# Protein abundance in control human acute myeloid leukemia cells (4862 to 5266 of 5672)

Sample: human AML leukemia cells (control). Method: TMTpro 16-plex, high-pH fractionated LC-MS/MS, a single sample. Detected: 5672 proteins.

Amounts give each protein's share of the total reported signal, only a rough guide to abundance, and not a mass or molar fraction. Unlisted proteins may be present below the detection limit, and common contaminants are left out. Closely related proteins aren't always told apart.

SLC25A46 (Mitochondrial outer membrane protein SLC25A46): 20 ppm; ZDHHC13 (Palmitoyltransferase ZDHHC13): 20 ppm; B4DLJ5 (cDNA FLJ55716, highly similar to Desmocollin-2): 20 ppm; BRD3 (Bromodomain-containing protein 3): 20 ppm; LAMC1 (Laminin subunit gamma-1): 20 ppm; LIMD1 (LIM domain-containing protein 1): 20 ppm; STX17 (Syntaxin 17): 20 ppm; LPCAT4 (Lysophospholipid acyltransferase LPCAT4): 20 ppm; SLBP (Histone RNA hairpin-binding protein): 20 ppm; ASAP1 (Arf-GAP with SH3 domain, ANK repeat and PH domain-containing protein 1): 20 ppm; GOLPH3L (Golgi phosphoprotein 3-like): 20 ppm; CDK11A (Cyclin-dependent kinase 11A): 20 ppm; VTI1B (Vesicle transport through interaction with t-SNAREs homolog 1B): 20 ppm; JAGN1 (Protein jagunal homolog 1): 20 ppm; Q9P0C6 (HSPC255): 20 ppm; PPM1B (Protein phosphatase 1B): 20 ppm; ZNF512B (Zinc finger protein 512B): 20 ppm; REST (RE1-silencing transcription factor): 20 ppm; BET1 (BET1 homolog): 20 ppm; BAP1 (Ubiquitin carboxyl-terminal hydrolase): 20 ppm; LONP2 (Lon protease homolog 2, peroxisomal): 20 ppm; RYBP (RING1 and YY1-binding protein): 20 ppm.
GAPD (Glyceraldehyde-3-phosphate dehydrogenase): 20 ppm; PUDP (Pseudouridine-5'-phosphatase): 20 ppm; ORAI1 (Calcium release-activated calcium channel protein 1): 20 ppm; CHCHD8 (Coiled-coil-helix-coiled-coil-helix domain containing 8, isoform CRA_a): 20 ppm; SH3GLB1 (Endophilin-B1): 20 ppm; RETREG3 (Reticulophagy regulator 3): 20 ppm; Q5GJ68 (RalA-binding protein 1): 20 ppm; B2R636 (Ubiquitin carboxyl-terminal hydrolase): 20 ppm; EEPD1 (Endonuclease/exonuclease/phosphatase family domain-containing protein 1): 20 ppm; VAPB (VAMP (Vesicle-associated membrane protein)-associated protein B and C): 20 ppm; TFG (Protein TFG): 20 ppm; POP4 (Ribonuclease P protein subunit p29): 20 ppm; IFT25 (Intraflagellar transport protein 25 homolog): 20 ppm; DMXL1 (DmX-like protein 1): 20 ppm; B2R7F8 (Plasminogen): 20 ppm; VAV2 (Guanine nucleotide exchange factor VAV2): 20 ppm; U1SNRNPBP (U11/U12 small nuclear ribonucleoprotein 35 kDa protein): 20 ppm; GMNN (Geminin): 20 ppm; CHMP2B (Chromatin modifying protein 2B): 20 ppm; KAI1 (Tetraspanin): 20 ppm; CHURC1 (Protein Churchill): 19 ppm; B3KY43 (cDNA FLJ46798 fis, clone TRACH3031660, highly similar to cAMP-dependent protein kinase type II-beta regulatory subunit): 19 ppm.
DTX2 (Probable E3 ubiquitin-protein ligase DTX2): 19 ppm; LPO (Lactoperoxidase): 19 ppm; ADISSP (Adipose-secreted signaling protein): 19 ppm; ZNRF2 (E3 ubiquitin-protein ligase ZNRF2): 19 ppm; ESCO2 (N-acetyltransferase ESCO2): 19 ppm; POLR3C (DNA-directed RNA polymerase III subunit RPC3): 19 ppm; UNC119B (Protein unc-119 homolog B): 19 ppm; A8K610 (cDNA FLJ76619): 19 ppm; NDUFA3 (NADH dehydrogenase [ubiquinone] 1 alpha subcomplex subunit 3): 19 ppm; OBSL1 (Obscurin-like protein 1): 19 ppm; SRC (Proto-oncogene tyrosine-protein kinase Src): 19 ppm; CDCA2 (Cell division cycle-associated protein 2): 19 ppm; XAF1 (XIAP-associated factor 1): 19 ppm; FIS1 (Mitochondrial fission 1 protein): 19 ppm; ELF2 (ETS-related transcription factor Elf-2): 19 ppm; MRPS14 (Small ribosomal subunit protein uS14m): 19 ppm; PDCL (Phosducin-like protein): 19 ppm; TMUB1 (Transmembrane and ubiquitin-like domain-containing protein 1): 19 ppm; INTS15 (Integrator complex subunit 15): 19 ppm; DTGCU2 (DTGCU2): 19 ppm; CRELD2 (Protein disulfide isomerase CRELD2): 19 ppm; DBI (Acyl-CoA-binding protein): 19 ppm.
ZBTB8OS (Protein archease): 19 ppm; LDB1 (LIM domain-binding protein 1): 19 ppm; AFG1L (AFG1-like ATPase): 19 ppm; TRIT1 (tRNA dimethylallyltransferase): 19 ppm; PHKG2 (Phosphorylase kinase): 19 ppm; RPUSD3 (Mitochondrial mRNA pseudouridine synthase RPUSD3): 19 ppm; UBL7 (Ubiquitin-like protein 7): 19 ppm; PCBD1 (Pterin-4-alpha-carbinolamine dehydratase): 19 ppm; Q8WZ56 (Serine/threonine-protein phosphatase): 19 ppm; EVI2B (Protein EVI2B): 19 ppm; HLCS (Biotin--protein ligase): 19 ppm; KIAA0427 (KIAA0427, isoform CRA_a): 19 ppm; ATP23 (Mitochondrial inner membrane protease ATP23 homolog): 19 ppm; RPS28 (40S ribosomal protein S28): 19 ppm; CEP152 (Centrosomal protein of 152 kDa): 19 ppm; B3KVU7 (cDNA FLJ41544 fis, clone CERVX2002430, highly similar to Vesicle-associated membrane protein-associated protein B/C): 19 ppm; NDUFA10 (NADH dehydrogenase [ubiquinone] 1 alpha subcomplex subunit 10, mitochondrial): 19 ppm; TRIM9 (E3 ubiquitin-protein ligase TRIM9): 19 ppm; ATP5MK (ATP synthase F(0) complex subunit k, mitochondrial): 19 ppm; RAB6A (Ras-related protein Rab-6A): 19 ppm; CBX8 (Chromobox protein homolog 8): 19 ppm; TPRG1L (Tumor protein p63-regulated gene 1-like protein): 19 ppm.
SLC38A2 (Solute carrier family 38, member 2, isoform CRA_b): 19 ppm; RPE (Ribulose-phosphate 3-epimerase): 19 ppm; ERCC6 (Chimeric ERCC6-PGBD3 protein): 19 ppm; UBXN8 (UBX domain-containing protein 8): 19 ppm; GRAMD4 (GRAM domain-containing protein 4): 19 ppm; Q53FV8 (Presenilin): 19 ppm; ORMDL2 (ORM1-like protein 2): 19 ppm; SUPT4H1 (Transcription elongation factor SPT4): 19 ppm; CBS (Cystathionine beta-synthase): 19 ppm; MAP4K2 (Mitogen-activated protein kinase kinase kinase kinase 2): 18 ppm; STX4 (Syntaxin-4): 18 ppm; USP34 (Ubiquitin carboxyl-terminal hydrolase 34): 18 ppm; CEP131 (Centrosomal protein of 131 kDa): 18 ppm; INTS6L (DEAD/H (Asp-Glu-Ala-Asp/His) box polypeptide 26B, isoform CRA_b): 18 ppm; ADCY7 (Adenylate cyclase type 7): 18 ppm; PCIF1 (mRNA (2'-O-methyladenosine-N(6)-)-methyltransferase): 18 ppm; CENPI (Centromere protein I): 18 ppm; B4DNH5 (cDNA FLJ59039, highly similar to Homo sapiens zinc finger protein 121 (ZNF121), mRNA): 18 ppm; B4DZH5 (cDNA FLJ55753, highly similar to Transcription factor 12): 18 ppm; VPS72 (Vacuolar protein sorting-associated protein 72 homolog): 18 ppm; FOXP4 (Forkhead box protein P4): 18 ppm; SLC26A2 (Sulfate transporter): 18 ppm.
RECQL4 (ATP-dependent DNA helicase Q4): 18 ppm; ZDHHC20 (Palmitoyltransferase ZDHHC20): 18 ppm; DGAT1 (Diacylglycerol O-acyltransferase 1): 18 ppm; KBTBD2 (Kelch repeat and BTB (POZ) domain containing 2): 18 ppm; RSRC2 (Arginine/serine-rich coiled-coil protein 2): 18 ppm; TADA1 (Transcriptional adapter 1): 18 ppm; DYNC1LI2 (Dynein light intermediate chain): 18 ppm; FUNDC2 (FUN14 domain-containing protein 2): 18 ppm; PPP2R2D (Serine/threonine-protein phosphatase 2A 55 kDa regulatory subunit B delta isoform): 18 ppm; AKT2 (Non-specific serine/threonine protein kinase): 18 ppm; NET1 (NET1): 18 ppm; EXOSC4 (Exosome complex component RRP41): 18 ppm; HMGB2 (High mobility group protein B2): 18 ppm; MRPL16 (Large ribosomal subunit protein uL16m): 18 ppm; NIP30 (NEFA-interacting nuclear protein NIP30, isoform CRA_a): 18 ppm; SNX12 (Sorting nexin-12): 18 ppm; TFAP4 (TFAP4 protein): 18 ppm; SMG1 (Serine/threonine-protein kinase SMG1): 18 ppm; ABHD15 (Protein ABHD15): 18 ppm; LRCH1 (Leucine-rich repeat and calponin homology domain-containing protein 1): 18 ppm; Q5U0C9 (Mitogen-activated protein kinase kinase kinase 7): 18 ppm; PANK1 (Pantothenate kinase 1): 18 ppm.
B4E106 (Monocarboxylate transporter 1): 18 ppm; PIGU (GPI-anchor transamidase component PIGU): 18 ppm; CHLR1 (CHL1 protein): 18 ppm; B4DY51 (cDNA FLJ55546, highly similar to Protein GPR89A): 18 ppm; NEPRO (Nucleolus and neural progenitor protein): 18 ppm; RAB37 (Ras-related protein Rab-37): 18 ppm; WDSUB1 (WD repeat, SAM and U-box domain-containing protein 1): 18 ppm; HTATIP (Histone acetyltransferase): 17 ppm; USE1 (Vesicle transport protein USE1): 17 ppm; METTL7A (Putative methyltransferase-like protein 7A): 17 ppm; NIPA2 (Magnesium transporter NIPA2): 17 ppm; GCHFR (GTP cyclohydrolase 1 feedback regulatory protein): 17 ppm; hCG_1998059 (IgG receptor FcRn large subunit p51): 17 ppm; B4DNL8 (Galactosylgalactosylxylosylprotein 3-beta-glucuronosyltransferase): 17 ppm; Q9NPR5 (PTPRJ, protein tyrosine phosphatase receptor J, eta): 17 ppm; DCTN6 (Dynactin subunit 6): 17 ppm; VRK3 (Serine/threonine-protein kinase VRK3): 17 ppm; CDCA5 (Sororin): 17 ppm; GYPC (Glycophorin-C): 17 ppm; AP5B1 (AP-5 complex subunit beta-1): 17 ppm; RAB39A (Ras-related protein Rab-39A): 17 ppm; CMAS (N-acylneuraminate cytidylyltransferase): 17 ppm.
USF1 (Upstream stimulatory factor 1): 17 ppm; B2RAT6 (Galactose-1-phosphate uridylyltransferase): 17 ppm; CHKA (Choline kinase alpha): 17 ppm; MGC16025 (Histone deacetylase): 17 ppm; B3KQY7 (cDNA FLJ33305 fis, clone BNGH42003529, highly similar to E3 ubiquitin protein ligase TRAF7): 17 ppm; POLR3K (DNA-directed RNA polymerase III subunit RPC10): 17 ppm; ADGRL2 (Adhesion G protein-coupled receptor L2): 17 ppm; RAD54B (DNA repair and recombination protein RAD54B): 17 ppm; ISCA1 (Iron-sulfur cluster assembly 1 homolog, mitochondrial): 17 ppm; REEP3 (Receptor expression-enhancing protein 3): 17 ppm; ATG9A (Autophagy-related protein 9A): 17 ppm; SH2D4A (SH2 domain-containing protein 4A): 17 ppm; TIMM29 (Mitochondrial import inner membrane translocase subunit Tim29): 17 ppm; GOSR2 (Golgi SNAP receptor complex member 2): 17 ppm; PTTG1IP (Pituitary tumor-transforming gene 1 protein-interacting protein): 17 ppm; IFNAR2-IL10RB (Fibronectin type-III domain-containing protein): 17 ppm; MFF (Mitochondrial fission factor): 17 ppm; ABCC4 (ATP-binding cassette sub-family C member 4): 17 ppm; MAPK9 (Stress-activated protein kinase JNK): 17 ppm; DDX60L (Putative ATP-dependent RNA helicase DDX60): 16 ppm; B7Z1J9 (cDNA FLJ53027, highly similar to Mus musculus Parkinson disease 7 domain containing 1 (Pddc1), mRNA): 16 ppm; MAP2K5 (Mitogen-activated protein kinase kinase 5, isoform CRA_a): 16 ppm.
TUBGCP6 (TUBGCP6 protein): 16 ppm; IREB2 (Iron-responsive element-binding protein 2): 16 ppm; UIMC1 (BRCA1-A complex subunit RAP80): 16 ppm; RNF25 (E3 ubiquitin-protein ligase RNF25): 16 ppm; TIMP2 (Metalloproteinase inhibitor 2): 16 ppm; UBN1 (Ubinuclein-1): 16 ppm; FNDC3B (Fibronectin type III domain-containing protein 3B): 16 ppm; B4DYW0 (Mannosyltransferase): 16 ppm; PIGB (Mannosyltransferase): 16 ppm; TYSND1 (Peroxisomal leader peptide-processing protease): 16 ppm; GLIPR2 (Golgi-associated plant pathogenesis-related protein 1): 16 ppm; RED1 (RNA adenosine deaminase): 16 ppm; A6NM71 (PRA1 family protein): 16 ppm; RAB10 (Ras-related protein Rab-10): 16 ppm; ZNF593 (Zinc finger protein 593): 16 ppm; ASF1B (ASF1 anti-silencing function 1 homolog B (S. cerevisiae), isoform CRA_a): 16 ppm; NAA38 (N-alpha-acetyltransferase 38, NatC auxiliary subunit): 16 ppm; HAX1 (HCLS1-associated protein X-1): 16 ppm; ADPRH (ADP-ribosylhydrolase ARH1): 16 ppm; ATOX1 (Copper transport protein ATOX1): 16 ppm; DKFZp781K06126 (Uncharacterized protein DKFZp781K06126): 16 ppm; B3KQD7 (cDNA FLJ90282 fis, clone NT2RP1000551, highly similar to Interferon-related developmental regulator 2): 16 ppm.
PLD1 (Phospholipase D1): 16 ppm; LMF2 (Lipase maturation factor 2): 16 ppm; B4DVG3 (cDNA FLJ53104, moderately similar to Homo sapiens N-acetylneuraminate pyruvate lyase (dihydrodipicolinate synthase) (NPL), mRNA): 16 ppm; SLC35B2 (Adenosine 3'-phospho 5'-phosphosulfate transporter 1): 16 ppm; B4DZ36 (cDNA FLJ58441, highly similar to Attractin): 16 ppm; RAI17 (Retinoic acid induced 17, isoform CRA_a): 16 ppm; Q53F41 (Translation factor sui1 homolog): 16 ppm; TCF20 (Transcription factor 20): 16 ppm; MKNK1 (MAP kinase-interacting serine/threonine-protein kinase 1): 16 ppm; MAP2K6 (Mitogen-activated protein kinase kinase 6): 16 ppm; A0A0S2SW46 (Rab-like protein 2B): 16 ppm; LDLR (Low density lipoprotein receptor): 16 ppm; PEX16 (Peroxisomal membrane protein PEX16): 16 ppm; HABP2 (Factor VII-activating protease): 16 ppm; ZFAND2B (AN1-type zinc finger protein 2B): 16 ppm; SDCCAG8 (Serologically defined colon cancer antigen 8): 16 ppm; NXT2 (NTF2-related export protein 2): 16 ppm; SEL1L3 (Protein sel-1 homolog 3): 16 ppm; OXNAD1 (Oxidoreductase NAD-binding domain-containing protein 1): 16 ppm; TIMM10B (Mitochondrial import inner membrane translocase subunit Tim10 B): 15 ppm; MAN2B2 (Epididymis-specific alpha-mannosidase): 15 ppm; TNFAIP8 (Tumor necrosis factor alpha-induced protein 8): 15 ppm.
NKTR (NK-tumor recognition protein): 15 ppm; Q6ZMY0 (cDNA FLJ16598 fis, clone TESTI4006473, weakly similar to ATP-dependent RNA helicase A): 15 ppm; TMEM115 (Testicular tissue protein Li 201): 15 ppm; EBAG9 (Receptor-binding cancer antigen-expressed on SiSo cells): 15 ppm; MBOAT7 (Membrane-bound acylglycerophosphatidylinositol O-acyltransferase MBOAT7): 15 ppm; B2R950 (cDNA, FLJ94213, highly similar to Homo sapiens pregnancy-zone protein (PZP), mRNA): 15 ppm; C5orf21 (Chromosome 5 open reading frame 21, isoform CRA_b): 15 ppm; GATC (Glutamyl-tRNA(Gln) amidotransferase subunit C, mitochondrial): 15 ppm; RIC8B (Resistance to inhibitors of cholinesterase 8 homolog B (C. elegans), isoform CRA_a): 15 ppm; PRSS57 (Serine protease 57): 15 ppm; LIMD2 (LIM domain-containing protein 2): 15 ppm; MCEMP1 (Mast cell-expressed membrane protein 1): 15 ppm; HAGH (Hydroxyacylglutathione hydrolase, mitochondrial): 15 ppm; A0A384NQ05 (Epididymis secretory sperm binding protein): 15 ppm; COQ4 (Ubiquinone biosynthesis protein COQ4 homolog, mitochondrial): 15 ppm; MACROD1 (ADP-ribose glycohydrolase MACROD1): 15 ppm; A8K910 (Tyrosine-protein kinase): 15 ppm; METTL2B (tRNA N(3)-cytidine methyltransferase METTL2B): 15 ppm; HEMK2 (Methyltransferase HEMK2): 15 ppm; ARMH3 (Armadillo-like helical domain-containing protein 3): 15 ppm; B4DSX2 (cDNA FLJ60144, highly similar to Complement component C1q receptor): 15 ppm; H3F3A (Histone H3): 15 ppm.
POT1 (Protection of telomeres protein 1): 15 ppm; EPS8 (Epidermal growth factor receptor kinase substrate 8): 15 ppm; AGPAT2 (1-acyl-sn-glycerol-3-phosphate acyltransferase): 15 ppm; DUSP23 (Dual specificity protein phosphatase 23): 15 ppm; EIF2C3 (Protein argonaute-3): 15 ppm; HEL-S-2 (Epididymis secretory protein Li 2): 15 ppm; B7Z2F5 (cDNA FLJ55918, highly similar to Echinoderm microtubule-associated protein-like 2): 15 ppm; LPP (LPP protein): 15 ppm; FAM98C (Family with sequence similarity 98, member C): 15 ppm; UBR3 (E3 ubiquitin-protein ligase UBR3): 15 ppm; CEBPZ (CCAAT/enhancer-binding protein zeta): 15 ppm; PIEZO1 (Piezo-type mechanosensitive ion channel component): 15 ppm; SYNJ1 (Phosphoinositide 5-phosphatase): 15 ppm; hCG_1991723 (GDP-D-glucose phosphorylase 1): 15 ppm; PPP1R2 (Protein phosphatase inhibitor 2): 15 ppm; DSN1 (Kinetochore-associated protein DSN1 homolog): 14 ppm; SCML2 (Sex comb on midleg-like protein 2): 14 ppm; B2R749 (cDNA, FLJ93285, highly similar to Homo sapiens cell division cycle associated 3 (CDCA3), mRNA): 14 ppm; CHMP6 (Charged multivesicular body protein 6): 14 ppm; CD47 (Leukocyte surface antigen CD47): 14 ppm; PINX1 (PIN2/TERF1-interacting telomerase inhibitor 1): 14 ppm; RIOX1 (Ribosomal oxygenase 1): 14 ppm.
URCC5 (URCC5): 14 ppm; B3KNI1 (cDNA FLJ14648 fis, clone NT2RP2002046, highly similar to Protein FAM48A): 14 ppm; MANEA (Glycoprotein endo-alpha-1,2-mannosidase): 14 ppm; GNPDA2 (Glucosamine-6-phosphate deaminase 2): 14 ppm; KLHDC3 (Kelch domain-containing protein 3): 14 ppm; B7Z4V9 (cDNA FLJ57541, highly similar to Skeletal muscle and kidney-enriched inositol phosphatase): 14 ppm; STRN3 (Striatin-3): 14 ppm; AP1S3 (AP complex subunit sigma): 14 ppm; TSC2 (Tuberous sclerosis 2 isoform D): 14 ppm; F8A1 (40-kDa huntingtin-associated protein): 14 ppm; SIN3B (Paired amphipathic helix protein Sin3b): 14 ppm; A0A384P5U7 (Epididymis secretory sperm binding protein): 14 ppm; SCLT1 (Sodium channel and clathrin linker 1): 14 ppm; CD180 (CD180 antigen): 14 ppm; MAP7D1 (Arginine/proline rich coiled-coil 1, isoform CRA_b): 14 ppm; ARID2 (AT-rich interactive domain-containing protein 2): 14 ppm; ZNF131 (Zinc finger protein 131): 14 ppm; CDKL5 (Cyclin-dependent kinase-like 5): 14 ppm; TADA3 (Transcriptional adapter 3): 14 ppm; EEF1AKMT4 (EEF1A lysine methyltransferase 4): 14 ppm; BAK1 (BCL2-antagonist/killer 1 isoform 1): 14 ppm; VARS2 (Valine--tRNA ligase, mitochondrial): 14 ppm.
VAMP2 (Vesicle-associated membrane protein 2): 14 ppm; POMK (Protein O-mannose kinase): 14 ppm; MRPS6 (Small ribosomal subunit protein bS6m): 14 ppm; SCO2 (Protein SCO2 homolog, mitochondrial): 14 ppm; TTN (Titin): 14 ppm; ZFPL1 (Zinc finger protein-like 1): 14 ppm; BRF1 (Transcription factor IIIB 90 kDa subunit): 14 ppm; UBE2Z (Ubiquitin-conjugating enzyme E2 Z): 14 ppm; LRRFIP2 (Leucine rich repeat (In FLII) interacting protein 2, isoform CRA_b): 14 ppm; B3KTC3 (cDNA FLJ38059 fis, clone CTONG2014946, highly similar to Gigaxonin): 14 ppm; KMT2B ([Histone H3]-lysine(4) N-methyltransferase): 14 ppm; ASPM (Abnormal spindle-like microcephaly-associated protein): 13 ppm; NCOA3 (Nuclear receptor coactivator): 13 ppm; IL4I1 (Amine oxidase): 13 ppm; FAS (Tumor necrosis factor receptor superfamily member 6): 13 ppm; CD33 (CD33 antigen (Gp67)): 13 ppm; MGC20255 (DUF2052 domain-containing protein): 13 ppm; RPS25 (Small ribosomal subunit protein eS25): 13 ppm; B2RDK5 (cDNA, FLJ96655, highly similar to Homo sapiens stromal membrane-associated protein 1 (SMAP1), mRNA): 13 ppm; MEX3D (RNA-binding protein MEX3D): 13 ppm; FPGT (Fucose-1-phosphate guanylyltransferase): 13 ppm; TMED1 (Transmembrane emp24 domain-containing protein 1): 13 ppm.
hCG_1981838 (HCG1981838, isoform CRA_b): 13 ppm; PMVK (Phosphomevalonate kinase): 13 ppm; TPCN1 (TPCN1 protein): 13 ppm; LRMDA (Leucine-rich melanocyte differentiation-associated protein): 13 ppm; MMACHC (Cyanocobalamin reductase / alkylcobalamin dealkylase): 13 ppm; PARP9 (Protein mono-ADP-ribosyltransferase PARP9): 13 ppm; ZNF787 (Zinc finger protein 787): 13 ppm; B4DWW0 (Peroxisomal targeting signal 1 receptor): 13 ppm; RCE1 (CAAX prenyl protease 2): 13 ppm; CHD2 (Chromodomain-helicase-DNA-binding protein 2): 13 ppm; ZNF280C (Zinc finger protein 280C): 13 ppm; HSCB (Iron-sulfur cluster co-chaperone protein HscB): 13 ppm; LEO1 (RNA polymerase-associated protein LEO1): 13 ppm; SFMBT2 (Scm-like with four MBT domains protein 2): 13 ppm; FUT7 (Alpha-(1,3)-fucosyltransferase 7): 13 ppm; ISY1 (Pre-mRNA-splicing factor ISY1 homolog): 13 ppm; FLVCR1 (Choline/ethanolamine transporter FLVCR1): 13 ppm; ASMTL (Probable bifunctional dTTP/UTP pyrophosphatase/methyltransferase protein): 13 ppm; A8K383 (cDNA FLJ75428, highly similar to Homo sapiens activating transcription factor 6 (ATF6), mRNA): 13 ppm; HEBP1 (Heme-binding protein 1): 13 ppm; RAD51 (DNA repair protein RAD51 homolog 1): 13 ppm; SPNS3 (Protein spinster homolog 3): 13 ppm.
MT1F (Metallothionein-1F): 13 ppm; PGM2L1 (Glucose 1,6-bisphosphate synthase): 13 ppm; C6orf106 (Chromosome 6 open reading frame 106, isoform CRA_a): 13 ppm; LCOR (Ligand-dependent corepressor): 13 ppm; MARK3 (Non-specific serine/threonine protein kinase): 13 ppm; GFI1 (Zinc finger protein Gfi-1): 13 ppm; WDR76 (WD repeat-containing protein 76): 13 ppm; OPA3 (Optic atrophy 3 protein): 12 ppm; RRP36 (Ribosomal RNA processing protein 36 homolog): 12 ppm; ATP8 (ATP synthase protein 8): 12 ppm; B4E038 (cDNA FLJ58443): 12 ppm; B2R6W9 (cDNA, FLJ93157, highly similar to Homo sapiens SH3KBP1 binding protein 1 (SHKBP1), mRNA): 12 ppm; Q9Y6G0 (RNA-binding protein): 12 ppm; B4E0M5 (cDNA FLJ58823, highly similar to Thromboxane-A synthase): 12 ppm; TMT1B (Thiol S-methyltransferase TMT1B): 12 ppm; YES1 (Tyrosine-protein kinase): 12 ppm; ARPC1A (Actin-related protein 2/3 complex subunit 1A): 12 ppm; CSPP1 (Centrosome and spindle pole-associated protein 1): 12 ppm; A8K8D3 (cDNA FLJ77372, highly similar to Homo sapiens SUMO/sentrin specific peptidase family member 8 (SENP8), mRNA): 12 ppm; FLJ00100 (Solute carrier family 12 member 9): 12 ppm; B3KQB4 (PRA1 family protein): 12 ppm; B4DTG3 (AP complex subunit beta): 12 ppm.
ATP2B2 (Plasma membrane calcium-transporting ATPase 2): 12 ppm; Q7Z4Z4 (Mitotic specific cyclin B2): 12 ppm; ASL (Argininosuccinate lyase): 12 ppm; MRPL52 (Large ribosomal subunit protein mL52): 12 ppm; SLC27A3 (Solute carrier family 27 (Fatty acid transporter), member 3, isoform CRA_d): 12 ppm; GEMIN7 (Gem-associated protein 7): 12 ppm; AKAP10 (A-kinase anchor protein 10, mitochondrial): 12 ppm; CD36 (Platelet glycoprotein 4): 12 ppm; SCAF1 (Splicing factor, arginine/serine-rich 19): 12 ppm; LSM7 (U6 snRNA-associated Sm-like protein LSm7): 12 ppm; MVK (Mevalonate kinase): 12 ppm; PKMYT1 (Membrane-associated tyrosine- and threonine-specific cdc2-inhibitory kinase): 12 ppm; B4DUZ7 (cDNA FLJ54168, highly similar to Centaurin-alpha 1): 12 ppm; RNF126 (E3 ubiquitin-protein ligase RNF126): 12 ppm; B2RBH6 (cDNA, FLJ95513, highly similar to Homo sapiens cyclin fold protein 1 (CFP1), mRNA): 12 ppm; TBC1D8 (TBC1 domain family member 8): 12 ppm; NT5DC2 (5'-nucleotidase domain-containing protein 2): 12 ppm; TNRC6C (Trinucleotide repeat-containing gene 6C protein): 12 ppm; TYROBP (TYRO protein tyrosine kinase-binding protein): 12 ppm; HIRA (Protein HIRA): 12 ppm; SHARPIN (Sharpin): 12 ppm; MARCKS (MARCKS protein): 12 ppm.
CSGALNACT2 (Chondroitin sulfate N-acetylgalactosaminyltransferase 2): 12 ppm; UBE2L5 (Ubiquitin-conjugating enzyme E2 L5): 12 ppm; B7Z7S9 (cDNA FLJ61724, highly similar to Shugoshin-like 2): 12 ppm; GOLM2 (Protein GOLM2): 12 ppm; SLC25A22 (Mitochondrial glutamate carrier 1): 12 ppm; SOS1 (Son of sevenless homolog 1): 12 ppm; DOCK6 (Dedicator of cytokinesis protein 6): 12 ppm; NUDT22 (Uridine diphosphate glucose pyrophosphatase NUDT22): 12 ppm; BASP1 (Brain acid soluble protein 1): 12 ppm; B4DWZ5 (cDNA FLJ53016, highly similar to Mitochondrial carnitine/acylcarnitine carrier protein): 12 ppm; ZNF346 (Zinc finger protein 346): 12 ppm; GNPTG (GNPTG protein): 12 ppm; B7Z3K1 (cDNA FLJ51973): 12 ppm; CEP55 (Centrosomal protein of 55 kDa): 12 ppm; TREX1 (Exodeoxyribonuclease III): 11 ppm; TRA2A (Transformer-2 protein homolog alpha): 11 ppm; BLOC1S1 (Biogenesis of lysosome-related organelles complex 1 subunit 1): 11 ppm; A8K9F5 (cDNA FLJ77771, highly similar to Homo sapiens replication initiator 1, mRNA): 11 ppm; TAF11 (Transcription initiation factor TFIID subunit 11): 11 ppm; MRPL10 (Mitochondrial ribosomal protein L10, isoform CRA_d): 11 ppm; BCL11A (B-cell lymphoma/leukemia 11A): 11 ppm; SCRN2 (Secernin-2): 11 ppm.
Q6ZN49 (cDNA FLJ16432 fis, clone BRACE3010076, highly similar to Vigilin): 11 ppm; CHM (Rab proteins geranylgeranyltransferase component A 1): 11 ppm; A8K0D2 (cDNA FLJ77740, highly similar to Homo sapiens 7-dehydrocholesterol reductase, mRNA): 11 ppm; KANK2 (KN motif and ankyrin repeat domain-containing protein 2): 11 ppm; B4DIA8 (Battenin): 11 ppm; PTEN (PTENbeta): 11 ppm; MFAP1 (Microfibrillar-associated protein 1): 11 ppm; AIFM2 (Ferroptosis suppressor protein 1): 11 ppm; MCTS2 (Malignant T-cell-amplified sequence 2): 11 ppm.